# Protein content of a formalin-fixed subcutaneous Hepa 1-6 hepatoma tumour in mice (1 to 274 of 1098)

Hepa 1-6 mouse hepatoma cells were implanted under the skin of immunocompetent female C57BL/6J mice. The tumours received three weekly intratumoral injections of either saline or a low dose of the live attenuated measles, mumps and rubella (MMR) vaccine, which was being tested as an immune-stimulating cancer therapy. Tumours were then formalin-fixed and paraffin-embedded before protein extraction. Which treatment this tumour received is not known.

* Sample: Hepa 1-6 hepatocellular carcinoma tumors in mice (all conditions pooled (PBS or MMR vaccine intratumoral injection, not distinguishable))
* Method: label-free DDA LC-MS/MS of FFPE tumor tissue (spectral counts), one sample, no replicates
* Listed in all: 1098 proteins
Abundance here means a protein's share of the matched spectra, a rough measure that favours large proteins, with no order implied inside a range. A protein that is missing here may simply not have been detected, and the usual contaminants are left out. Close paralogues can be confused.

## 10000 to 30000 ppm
* Myh9 – Myosin-9

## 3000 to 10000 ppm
* Actg1 – Actin, cytoplasmic 2
* Ahnak – AHNAK nucleoprotein
* Alb – Albumin
* Atp5f1b – ATP synthase F(1) complex catalytic subunit beta, mitochondrial
* Cltc – Clathrin heavy chain 1
* Col6a3 – Collagen alpha-3(VI) chain
* Dync1h1 – Cytoplasmic dynein 1 heavy chain 1
* Eef1a1 – Elongation factor 1-alpha 1
* Eef2 – Elongation factor 2
* Eif4a1 – Eukaryotic initiation factor 4A-I
* Eno1 – Alpha-enolase
* Flna – Filamin-A
* Flnb – Filamin-B
* Fn1 – Fibronectin
* Gapdh – Glyceraldehyde-3-phosphate dehydrogenase
* Hsp90ab1 – Heat shock protein HSP 90-beta
* Hsp90b1 – Endoplasmin
* Hspa5 – Endoplasmic reticulum chaperone BiP
* Hspa8 – Heat shock cognate 71 kDa protein
* Iqgap1 – Ras GTPase-activating-like protein IQGAP1
* Pkm – Pyruvate kinase PKM
* Plec – Plectin
* Sptan1 – Spectrin alpha chain, non-erythrocytic 1
* Sptbn1 – Spectrin beta chain, non-erythrocytic 1
* Tln1 – Talin-1
* Tuba1b – Tubulin alpha-1B chain
* Tubb5 – Tubulin beta-5 chain
* Vcp – Transitional endoplasmic reticulum ATPase
* Vim – Vimentin

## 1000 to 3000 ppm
* Acly – ATP-citrate synthase
* Aco2 – Aconitate hydratase, mitochondrial
* Acta2 – Actin, aortic smooth muscle
* Actn1 – Alpha-actinin-1
* Actn4 – Alpha-actinin-4
* Actr2 – Actin-related protein 2
* Actr3 – Actin-related protein 3
* Ahcy – Adenosylhomocysteinase
* Akr1b1 – Aldo-keto reductase family 1 member B1
* Alad – Delta-aminolevulinic acid dehydratase
* Aldh2 – Aldehyde dehydrogenase, mitochondrial
* Aldoa – Fructose-bisphosphate aldolase A
* Alox15 – Polyunsaturated fatty acid lipoxygenase ALOX15
* Anxa1 – Annexin A1
* Anxa2 – Annexin A2
* Anxa3 – Annexin A3
* Anxa4 – Annexin A4
* Anxa5 – Annexin A5
* Anxa6 – Annexin A6
* Ap2a2 – AP-2 complex subunit alpha-2
* Ap2b1 – AP-2 complex subunit beta
* Arhgdia – Rho GDP-dissociation inhibitor 1
* Arhgef1 – Rho guanine nucleotide exchange factor 1
* Arpc1b – Actin-related protein 2/3 complex subunit 1B
* Arpc2 – Actin-related protein 2/3 complex subunit 2
* Atic – Bifunctional purine biosynthesis protein ATIC
* Atp5f1a – ATP synthase F(1) complex subunit alpha, mitochondrial
* Atp6v1a – V-type proton ATPase catalytic subunit A
* Atp6v1b2 – V-type proton ATPase subunit B, brain isoform
* C3 – Complement C3
* Calr – Calreticulin
* Cand1 – Cullin-associated NEDD8-dissociated protein 1
* Canx – Calnexin
* Cap1 – Adenylyl cyclase-associated protein 1
* Capg – Macrophage-capping protein
* Capzb – F-actin-capping protein subunit beta
* Cct2 – T-complex protein 1 subunit beta
* Cct3 – T-complex protein 1 subunit gamma
* Cct4 – T-complex protein 1 subunit delta
* Cct6a – T-complex protein 1 subunit zeta
* Cct7 – T-complex protein 1 subunit eta
* Cct8 – T-complex protein 1 subunit theta
* Cfl1 – Cofilin-1
* Ckap4 – Cytoskeleton-associated protein 4
* Cndp2 – Cytosolic non-specific dipeptidase
* Col12a1 – Collagen alpha-1(XII) chain
* Col14a1 – Collagen alpha-1(XIV) chain
* Col6a1 – Collagen alpha-1(VI) chain
* Col6a2 – Collagen alpha-2(VI) chain
* Copa – Coatomer subunit alpha
* Coro1a – Coronin-1A
* Cse1l – Exportin-2
* Dars1 – Aspartate--tRNA ligase, cytoplasmic
* Ddx39b – Spliceosome RNA helicase Ddx39b
* Ddx3x – ATP-dependent RNA helicase DDX3X
* Ddx5 – Probable ATP-dependent RNA helicase DDX5
* Dhx9 – ATP-dependent RNA helicase A
* Dpysl2 – Dihydropyrimidinase-related protein 2
* Eef1g – Elongation factor 1-gamma
* Eif3a – Eukaryotic translation initiation factor 3 subunit A
* Eif3b – Eukaryotic translation initiation factor 3 subunit B
* Eprs1 – Bifunctional glutamate/proline--tRNA ligase
* Esyt1 – Extended synaptotagmin-1
* F13a1 – Coagulation factor XIII A chain
* Fabp5 – Fatty acid-binding protein 5
* Fasn – Fatty acid synthase
* Fbn1 – Fibrillin-1
* Fgb – Fibrinogen beta chain
* Fkbp4 – Peptidyl-prolyl cis-trans isomerase FKBP4
* G6pdx – Glucose-6-phosphate 1-dehydrogenase X
* Ganab – Neutral alpha-glucosidase AB
* Gbp2 – Guanylate-binding protein 2
* Gdi2 – Rab GDP dissociation inhibitor beta
* Gfpt1 – Glutamine--fructose-6-phosphate aminotransferase [isomerizing] 1
* Glud1 – Glutamate dehydrogenase 1, mitochondrial
* Got2 – Aspartate aminotransferase, mitochondrial
* Gpi – Glucose-6-phosphate isomerase
* Gsn – Gelsolin
* Gvin1 – Interferon-induced very large GTPase 1
* H1-3 – Histone H1.3
* H2-D1 – H-2 class I histocompatibility antigen, D-B alpha chain
* H2ac4 – Histone H2A type 1-B
* H2bc4 – Histone H2B type 1-C/E/G
* H4c1 – Histone H4
* Hba – Hemoglobin subunit alpha
* Hbb-bs – Beta-globin
* Hdlbp – Vigilin
* Hmgb2 – High mobility group protein B2
* Hnrnpa2b1 – Heterogeneous nuclear ribonucleoproteins A2/B1
* Hnrnpa3 – Heterogeneous nuclear ribonucleoprotein A3
* Hnrnpf – Heterogeneous nuclear ribonucleoprotein F
* Hnrnph1 – Heterogeneous nuclear ribonucleoprotein H
* Hnrnpk – Heterogeneous nuclear ribonucleoprotein K
* Hnrnpl – Heterogeneous nuclear ribonucleoprotein L
* Hnrnpm – Heterogeneous nuclear ribonucleoprotein M
* Hnrnpu – Heterogeneous nuclear ribonucleoprotein U
* Hsp90aa1 – Heat shock protein HSP 90-alpha
* Hspa9 – Stress-70 protein, mitochondrial
* Hspd1 – 60 kDa heat shock protein, mitochondrial
* Hspg2 – Basement membrane-specific heparan sulfate proteoglycan core protein
* Idh1 – Isocitrate dehydrogenase [NADP] cytoplasmic
* Ighm – Immunoglobulin heavy constant mu
* Impdh2 – Inosine-5'-monophosphate dehydrogenase 2
* Khsrp – Far upstream element-binding protein 2
* Kpnb1 – Importin subunit beta-1
* Krt18 – Keratin, type I cytoskeletal 18
* Krt20 – Keratin, type I cytoskeletal 20
* Krt8 – Keratin, type II cytoskeletal 8
* Lap3 – Cytosol aminopeptidase
* Lars1 – Leucine--tRNA ligase, cytoplasmic
* Lcp1 – Plastin-2
* Ldha – L-lactate dehydrogenase A chain
* Lgals3 – Galectin-3
* Lmna – Prelamin-A/C
* Lmnb1 – Lamin-B1
* Lta4h – Leukotriene A-4 hydrolase
* Mcm7 – DNA replication licensing factor MCM7
* Mdh2 – Malate dehydrogenase, mitochondrial
* Mrc1 – Macrophage mannose receptor 1
* Msn – Moesin
* Mybbp1a – Myb-binding protein 1A
* Myl12a – Myosin, light chain 12A, regulatory, non-sarcomeric
* Myo1c – Unconventional myosin-Ic
* Myof – Myoferlin
* Nars1 – Asparagine--tRNA ligase, cytoplasmic
* Ncl – Nucleolin
* Nme1 – Nucleoside diphosphate kinase A
* Nono – Non-POU domain-containing octamer-binding protein
* Npm1 – Nucleophosmin
* Ogdh – 2-oxoglutarate dehydrogenase complex component E1
* P4hb – Protein disulfide-isomerase
* Pa2g4 – Proliferation-associated protein 2G4
* Pabpc1 – Polyadenylate-binding protein 1
* Pcbp1 – Poly(rC)-binding protein 1
* Pdcd6ip – Programmed cell death 6-interacting protein
* Pdia3 – Protein disulfide-isomerase A3
* Pfkl – ATP-dependent 6-phosphofructokinase, liver type
* Pfn1 – Profilin-1
* Pgam1 – Phosphoglycerate mutase 1
* Pgd – 6-phosphogluconate dehydrogenase, decarboxylating
* Pgk1 – Phosphoglycerate kinase 1
* Phb2 – Prohibitin-2
* Phgdh – D-3-phosphoglycerate dehydrogenase
* Pnp – Purine nucleoside phosphorylase
* Postn – Periostin
* Ppia – Peptidyl-prolyl cis-trans isomerase A
* Ppib – Peptidyl-prolyl cis-trans isomerase B
* Prdx1 – Peroxiredoxin-1
* Prdx6 – Peroxiredoxin-6
* Prpf8 – Pre-mRNA-processing-splicing factor 8
* Psmd1 – 26S proteasome non-ATPase regulatory subunit 1
* Psmd11 – 26S proteasome non-ATPase regulatory subunit 11
* Psmd2 – 26S proteasome non-ATPase regulatory subunit 2
* Psme1 – Proteasome activator complex subunit 1
* Ptbp1 – Polypyrimidine tract-binding protein 1
* Ptprc – Receptor-type tyrosine-protein phosphatase C
* Rack1 – Small ribosomal subunit protein RACK1
* Rars1 – Arginine--tRNA ligase, cytoplasmic
* Rnf213 – E3 ubiquitin-protein ligase RNF213
* Rnh1 – Ribonuclease inhibitor
* Rpl15 – Large ribosomal subunit protein eL15
* Rpl3 – Large ribosomal subunit protein uL3
* Rpl4 – Large ribosomal subunit protein uL4
* Rpn1 – Dolichyl-diphosphooligosaccharide--protein glycosyltransferase subunit 1
* Rpn2 – Dolichyl-diphosphooligosaccharide--protein glycosyltransferase subunit 2
* Rps3 – Small ribosomal subunit protein uS3
* Rps3a – Small ribosomal subunit protein eS1
* Rpsa – Small ribosomal subunit protein uS2
* Rrbp1 – Ribosome-binding protein 1
* Rtn4 – Reticulon-4
* Samhd1 – Deoxynucleoside triphosphate triphosphohydrolase SAMHD1
* Sdha – Succinate dehydrogenase [ubiquinone] flavoprotein subunit, mitochondrial
* Sec31a – Protein transport protein Sec31A
* Serbp1 – SERPINE1 mRNA-binding protein 1
* Serpinh1 – Serpin H1
* Siglec1 – Sialoadhesin
* Slc25a5 – ADP/ATP translocase 2
* Snd1 – Staphylococcal nuclease domain-containing protein 1
* Snrnp200 – U5 small nuclear ribonucleoprotein 200 kDa helicase
* Srsf1 – Serine/arginine-rich splicing factor 1
* Stat1 – Signal transducer and activator of transcription 1
* Stip1 – Stress-induced-phosphoprotein 1
* Tagln2 – Transgelin-2
* Tap2 – Antigen peptide transporter 2
* Tapbp – Tapasin
* Tars1 – Threonine--tRNA ligase 1, cytoplasmic
* Tcp1 – T-complex protein 1 subunit alpha
* Tf – Serotransferrin
* Tgm2 – Protein-glutamine gamma-glutamyltransferase 2
* Tkt – Transketolase
* Tpi1 – Triosephosphate isomerase
* Tpm3-rs7 – Tropomyosin 3, related sequence 7
* Tpm4 – Tropomyosin alpha-4 chain
* Trim28 – Transcription intermediary factor 1-beta
* Tufm – Elongation factor Tu, mitochondrial
* Uba1 – Ubiquitin-like modifier-activating enzyme 1
* Uggt1 – UDP-glucose:glycoprotein glucosyltransferase 1
* Ugp2 – UTP--glucose-1-phosphate uridylyltransferase
* Vars1 – Valine--tRNA ligase
* Vcl – Vinculin
* Wdr1 – WD repeat-containing protein 1
* Ywhae – 14-3-3 protein epsilon
* Ywhaz – 14-3-3 protein zeta/delta

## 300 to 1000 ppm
* Acadl – Long-chain specific acyl-CoA dehydrogenase, mitochondrial
* Acat1 – Acetyl-CoA acetyltransferase, mitochondrial
* Anxa7 – Annexin A7
* Arg1 – Arginase-1
* Capza2 – F-actin-capping protein subunit alpha-2
* Cct5 – T-complex protein 1 subunit epsilon
* Chd4 – Chromodomain-helicase-DNA-binding protein 4
* Copb1 – Coatomer subunit beta
* Cs – Citrate synthase, mitochondrial
* Ctnnb1 – Catenin beta-1
* Ear2 – Eosinophil cationic protein 2
* Eif3e – Eukaryotic translation initiation factor 3 subunit E
* Epb41l2 – Band 4.1-like protein 2
* Fgg – Fibrinogen gamma chain
* G3bp1 – Ras GTPase-activating protein-binding protein 1
* Gnb2 – Guanine nucleotide-binding protein G(I)/G(S)/G(T) subunit beta-2
* Gpx1 – Glutathione peroxidase 1
* Hk2 – Hexokinase-2
* Hnrnpa1 – Heterogeneous nuclear ribonucleoprotein A1
* Hnrnpab – Heterogeneous nuclear ribonucleoprotein A/B
* Hnrnpc – Heterogeneous nuclear ribonucleoproteins C1/C2
* Idh2 – Isocitrate dehydrogenase [NADP], mitochondrial
* Lgals1 – Galectin-1
* Mcm6 – DNA replication licensing factor MCM6
* Mtap – S-methyl-5'-thioadenosine phosphorylase
* Pdia4 – Protein disulfide-isomerase A4
* Prdx5 – Peroxiredoxin-5, mitochondrial
* Prep – Prolyl endopeptidase
* Rab7a – Ras-related protein Rab-7a
* Rcc2 – Protein RCC2
* Rpl12 – Large ribosomal subunit protein uL11
* Rpl17 – Large ribosomal subunit protein uL22
* Rpl5 – Large ribosomal subunit protein uL18
* Rpl8 – Large ribosomal subunit protein uL2
* Rps8 – Small ribosomal subunit protein eS8
* Sfpq – Splicing factor, proline- and glutamine-rich
* Srsf2 – Serine/arginine-rich splicing factor 2
* Vat1 – Synaptic vesicle membrane protein VAT-1 homolog
* Vps35 – Vacuolar protein sorting-associated protein 35
* Vwa5a – von Willebrand factor A domain-containing protein 5A
* Xdh – Xanthine dehydrogenase/oxidase

Large cytoskeletal and scaffolding proteins such as non-muscle myosin IIA, AHNAK, filamin A and plectin rank highest, partly because counting spectra favours long proteins. Extracellular matrix proteins including fibronectin, collagen VI, fibrillin-1 and the basement membrane proteoglycan perlecan reflect tumour stroma, and albumin may come partly from blood in the tissue. Keratin 18 marks the epithelial tumour cells, while plastin-2 and STAT1 point to infiltrating leukocytes and interferon signalling.